SCO7360 (YrdC-like domain-containing protein), Streptomyces coelicolor

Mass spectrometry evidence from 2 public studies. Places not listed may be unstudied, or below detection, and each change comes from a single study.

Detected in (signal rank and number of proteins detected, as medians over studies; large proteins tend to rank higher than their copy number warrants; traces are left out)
cultured cells	rank 990 of 2000 (2 studies, 950 to 1000)

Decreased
strain 2H1A vs wild type — Streptomyces coelicolor colonies grown on SFM agar — 1.7x (n=3)
strain 2H1I vs wild type — Streptomyces coelicolor colonies grown on SFM agar — quantified only in Wild type (n=3)
strain 8H1B vs wild type — Streptomyces coelicolor colonies grown on SFM agar — 2x (n=3)
strain 9H1A vs wild type — Streptomyces coelicolor colonies grown on SFM agar — quantified only in Wild type (n=3)